**PC 15:1_24:6**

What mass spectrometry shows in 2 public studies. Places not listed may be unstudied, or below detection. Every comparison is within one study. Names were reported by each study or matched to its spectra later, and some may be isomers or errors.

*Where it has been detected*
* liver (Mus musculus)	1 study
* blood plasma (Mus musculus)	1 study

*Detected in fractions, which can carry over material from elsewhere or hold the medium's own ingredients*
* skeletal muscle, mitochondria (Mus musculus)	1 study